## VHA-d1 V-type proton ATPase subunit d1, Arabidopsis thaliana

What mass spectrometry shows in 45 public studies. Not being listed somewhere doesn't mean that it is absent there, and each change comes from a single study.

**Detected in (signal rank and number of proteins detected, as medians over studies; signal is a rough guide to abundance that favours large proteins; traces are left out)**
root: rank 730 of 4800 (7 studies, 240 to 1400)
leaf epidermis: rank 870 of 3700 (1 study)
dry seed: rank 810 of 2800 (1 study)
leaf epidermis (Arabidopsis thaliana with Fusarium graminearum): rank 1000 of 3600 (1 study)
shoot: rank 1100 of 4400 (5 studies, 820 to 1700)
rosette: rank 1200 of 4600 (2 studies)
whole plant: rank 1400 of 4600 (5 studies, 710 to 6600)
leaf: rank 1100 of 2700 (8 studies, middle half 780 to 1200)
seedling (Arabidopsis thaliana with Actinacidiphila cocklensis): rank 1000 of 2400 (1 study)
seedling (Arabidopsis thaliana with Actinacidiphila bryophytorum): rank 1100 of 2400 (1 study)
cell suspension culture: rank 1800 of 4800 (1 study)
cultured cells: rank 1900 of 5100 (2 studies, 900 to 2900)
seed: rank 2400 of 7800 (1 study)
seedling: rank 2000 of 4700 (11 studies, middle half 1300 to 2600)

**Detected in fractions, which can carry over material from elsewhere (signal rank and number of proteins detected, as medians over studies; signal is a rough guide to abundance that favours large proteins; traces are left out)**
leaf, Golgi apparatus: rank 53 of 730 (1 study)
cultured cells, clathrin-coated vesicles: rank 140 of 3400 (1 study)
leaf, membranes: rank 140 of 2600 (1 study)
inflorescence, nuclei-enriched extract: rank 220 of 3200 (1 study)
root, plasma membrane: rank 310 of 4800 (1 study)
seed, monosomes: rank 1700 of 6300 (1 study)

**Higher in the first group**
iron deficiency vs control — rosette leaves of hydroponically grown Arabidopsis thaliana Col-0 plants — 1.5× (n=4)
simultaneous copper and iron deficiency vs control — rosette leaves of hydroponically grown Arabidopsis thaliana Col-0 plants — 1.7× (n=4)

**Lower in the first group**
24 h white light vs 0 h (etiolated) — whole seedlings of Arabidopsis thaliana Col-0 grown 3 days in the dark — 1.7× (n=3)
carbon starvation vs control with carbon, in atg7 knockout — Arabidopsis thaliana plants — 1.7× (n=4)
carbon starvation vs control with carbon, in atg8 nine-gene mutant — Arabidopsis thaliana plants — 1.8× (n=4)